== Pseudomonas putida PP_5467, DUF945 family protein ==

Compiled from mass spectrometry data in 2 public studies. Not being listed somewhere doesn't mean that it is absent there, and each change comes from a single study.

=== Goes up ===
  CRISPRi PP_0368+PP_0528+PP_0812 vs control strain, in Pseudomonas putida KT2440 CRISPRi strains engineered for isoprenol production: 5.3× (n=3)
  CRISPRi PP_0368+PP_0751+PP_4189 vs control strain, in Pseudomonas putida KT2440 CRISPRi strains engineered for isoprenol production: 7.5× (n=3)
  CRISPRi PP_0368+PP_0812+PP_0814 vs control strain, in Pseudomonas putida KT2440 CRISPRi strains engineered for isoprenol production: 4.2× (n=3)
  CRISPRi PP_0812+PP_0813+PP_4189 vs control strain, in Pseudomonas putida KT2440 CRISPRi strains engineered for isoprenol production: 4.2× (n=3)

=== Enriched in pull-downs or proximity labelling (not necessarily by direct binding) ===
  PQQ2 probe vs native PQQ, in Pseudomonas putida KT2440 cells labeled in situ and enriched on streptavidin: 2.2× (n=4)